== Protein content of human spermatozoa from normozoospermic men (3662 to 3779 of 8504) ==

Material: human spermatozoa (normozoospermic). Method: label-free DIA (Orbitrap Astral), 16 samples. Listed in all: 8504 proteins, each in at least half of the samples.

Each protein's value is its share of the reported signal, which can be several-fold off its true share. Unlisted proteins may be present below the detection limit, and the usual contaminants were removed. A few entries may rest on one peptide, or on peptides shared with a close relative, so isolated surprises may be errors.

• HNRNPH2 (Heterogeneous nuclear ribonucleoprotein H2) | 25 ppm
• DOCK5 (Dedicator of cytokinesis protein 5) | 25 ppm
• EIF2A (Eukaryotic translation initiation factor 2A) | 25 ppm
• ARPIN (Arpin) | 25 ppm
• SLC38A7 (Sodium-coupled neutral amino acid transporter 7) | 25 ppm
• CFAP74 (Cilia- and flagella-associated protein 74) | 25 ppm
• NIT2 (Omega-amidase NIT2) | 25 ppm
• CORO1C (Coronin-1C) | 25 ppm
• CERS3 (Ceramide synthase 3) | 25 ppm
• HACE1 (E3 ubiquitin-protein ligase HACE1) | 25 ppm
• DRG1 (Developmentally-regulated GTP-binding protein 1) | 25 ppm
• POMGNT1 (Protein O-linked-mannose beta-1,2-N-acetylglucosaminyltransferase 1) | 25 ppm
• NWD1 (NACHT domain- and WD repeat-containing protein 1) | 25 ppm
• LEMD2 (LEM domain-containing protein 2) | 25 ppm
• CHMP2A (Charged multivesicular body protein 2a) | 25 ppm
• TRNT1 (CCA tRNA nucleotidyltransferase 1, mitochondrial) | 25 ppm
• S100A14 (Protein S100-A14) | 25 ppm
• ACTL6A (Actin-like protein 6A) | 25 ppm
• SMIM7 (Small integral membrane protein 7) | 25 ppm
• EPN1 (Epsin-1) | 25 ppm
• PABPC4 (Polyadenylate-binding protein 4) | 25 ppm
• ROCK1 (Rho-associated protein kinase 1) | 25 ppm
• ZDHHC13 (Palmitoyltransferase ZDHHC13) | 25 ppm
• TCTN3 (Tectonic-3) | 25 ppm
• EEA1 (Early endosome antigen 1) | 25 ppm
• SERPINF1 (Pigment epithelium-derived factor) | 25 ppm
• KIF1A (Kinesin-like protein KIF1A) | 25 ppm
• UBE2D1/UBE2D4 (Ubiquitin-conjugating enzyme E2 D1) | 25 ppm
• CTNNA1 (Catenin alpha-1) | 25 ppm
• DCAKD (Dephospho-CoA kinase domain-containing protein) | 25 ppm
• OSCP1 (Protein OSCP1) | 25 ppm
• CROCC2 (Ciliary rootlet coiled-coil protein 2) | 25 ppm
• SEPTIN5 (Septin-5) | 25 ppm
• CAMK1D (Calcium/calmodulin-dependent protein kinase type 1D) | 25 ppm
• TBC1D8B (TBC1 domain family member 8B) | 25 ppm
• TMEM191B (Transmembrane protein 191B) | 25 ppm
• BBOF1 (Basal body-orientation factor 1) | 25 ppm
• MTMR2 (Phosphatidylinositol-3,5-bisphosphate 3-phosphatase MTMR2) | 25 ppm
• GARIN2 (Golgi-associated RAB2 interactor protein 2) | 25 ppm
• HLA-DRB1 (HLA class II histocompatibility antigen, DRB1 beta chain) | 25 ppm
• DTWD2 (tRNA-uridine aminocarboxypropyltransferase 2) | 25 ppm
• TRIM8 (E3 ubiquitin-protein ligase TRIM8) | 25 ppm
• SNRNP200 (U5 small nuclear ribonucleoprotein 200 kDa helicase) | 25 ppm
• RRAS (Ras-related protein R-Ras) | 25 ppm
• FUT11 (GDP-fucose protein O-fucosyltransferase 4) | 25 ppm
• LRRC43 (Leucine-rich repeat-containing protein 43) | 25 ppm
• PAFAH2 (Platelet-activating factor acetylhydrolase 2, cytoplasmic) | 25 ppm
• LRRFIP2 (Leucine-rich repeat flightless-interacting protein 2) | 25 ppm
• MYO5B (Unconventional myosin-Vb) | 25 ppm
• SQOR (Sulfide:quinone oxidoreductase, mitochondrial) | 25 ppm
• PIGR (Polymeric immunoglobulin receptor) | 25 ppm
• FAM47A (Protein FAM47A) | 25 ppm
• FAH (Fumarylacetoacetase) | 25 ppm
• OS9 (Protein OS-9) | 25 ppm
• DOCK7 (Dedicator of cytokinesis protein 7) | 25 ppm
• FER (Tyrosine-protein kinase Fer) | 25 ppm
• EMC7 (Endoplasmic reticulum membrane protein complex subunit 7) | 25 ppm
• LAMTOR4 (Ragulator complex protein LAMTOR4) | 25 ppm
• DNAJC9 (DnaJ homolog subfamily C member 9) | 25 ppm
• ADGRG2 (Adhesion G-protein coupled receptor G2) | 25 ppm
• IRGQ (Immunity-related GTPase family Q protein) | 25 ppm
• TMPO (Lamina-associated polypeptide 2, isoforms beta/gamma) | 25 ppm
• AAMP (Angio-associated migratory cell protein) | 24 ppm
• ENTR1 (Endosome-associated-trafficking regulator 1) | 24 ppm
• VWA3B (von Willebrand factor A domain-containing protein 3B) | 24 ppm
• PHKA1 (Phosphorylase b kinase regulatory subunit alpha, skeletal muscle isoform) | 24 ppm
• STPG4 (Protein STPG4) | 24 ppm
• C11orf42 (Uncharacterized protein C11orf42) | 24 ppm
• AKR1E2 (1,5-anhydro-D-fructose reductase) | 24 ppm
• CROT (Peroxisomal carnitine O-octanoyltransferase) | 24 ppm
• SNF8 (Vacuolar-sorting protein SNF8) | 24 ppm
• ESYT1 (Extended synaptotagmin-1) | 24 ppm
• TAOK1 (Serine/threonine-protein kinase TAO1) | 24 ppm
• NMRK1 (Nicotinamide riboside kinase 1) | 24 ppm
• B9D2 (B9 domain-containing protein 2) | 24 ppm
• KIF3A (Kinesin-like protein KIF3A) | 24 ppm
• MAEL (Protein maelstrom homolog) | 24 ppm
• TMEM222 (Transmembrane protein 222) | 24 ppm
• ACP2 (Lysosomal acid phosphatase) | 24 ppm
• MT-ND5 (NADH-ubiquinone oxidoreductase chain 5) | 24 ppm
• NAA11 (N-alpha-acetyltransferase 11) | 24 ppm
• XPNPEP3 (Xaa-Pro aminopeptidase 3) | 24 ppm
• RAP2A (Ras-related protein Rap-2a) | 24 ppm
• MTMR12 (Myotubularin-related protein 12) | 24 ppm
• SIGMAR1 (Sigma non-opioid intracellular receptor 1) | 24 ppm
• SYAP1 (Synapse-associated protein 1) | 24 ppm
• NT5C (5'(3')-deoxyribonucleotidase, cytosolic type) | 24 ppm
• DDI2 (Protein DDI1 homolog 2) | 24 ppm
• LRWD1 (Leucine-rich repeat and WD repeat-containing protein 1) | 24 ppm
• PLS1 (Plastin-1) | 24 ppm
• AHNAK (Neuroblast differentiation-associated protein AHNAK) | 24 ppm
• HNRNPF (Heterogeneous nuclear ribonucleoprotein F) | 24 ppm
• GNG12 (Guanine nucleotide-binding protein G(I)/G(S)/G(O) subunit gamma-12) | 24 ppm
• SIRT2 (NAD-dependent protein deacetylase sirtuin-2) | 24 ppm
• DDX20 (Probable ATP-dependent RNA helicase DDX20) | 24 ppm
• PRKD2 (Serine/threonine-protein kinase D2) | 24 ppm
• C8orf82 (UPF0598 protein C8orf82) | 24 ppm
• P2RX2 (P2X purinoceptor 2) | 24 ppm, detected in 15 of 16
• H2AP (Huntingtin-interacting protein M) | 24 ppm, detected in 15 of 16
• ARHGEF37 (Rho guanine nucleotide exchange factor 37) | 24 ppm
• AFG2A (ATPase family gene 2 protein homolog A) | 24 ppm
• PUM1 (Pumilio homolog 1) | 24 ppm
• TSGA13 (Testis-specific gene 13 protein) | 24 ppm, detected in 15 of 16
• APCDD1 (Protein APCDD1) | 24 ppm
• DPYSL2 (Dihydropyrimidinase-related protein 2) | 24 ppm
• LDHAL6A (L-lactate dehydrogenase A-like 6A) | 24 ppm
• MCM7 (DNA replication licensing factor MCM7) | 24 ppm
• HAX1 (HCLS1-associated protein X-1) | 24 ppm
• TCAF2 (TRPM8 channel-associated factor 2) | 24 ppm
• SLC36A1 (Proton-coupled amino acid transporter 1) | 24 ppm
• XRN1 (5'-3' exoribonuclease 1) | 24 ppm
• UCKL1 (Uridine-cytidine kinase-like 1) | 24 ppm
• COMMD4 (COMM domain-containing protein 4) | 24 ppm
• DOCK9 (Dedicator of cytokinesis protein 9) | 24 ppm
• TSC1 (Hamartin) | 24 ppm
• POMT1 (Protein O-mannosyl-transferase 1) | 24 ppm
• ZNF483 (Zinc finger protein 483) | 24 ppm, detected in 15 of 16
• CUL1 (Cullin-1) | 24 ppm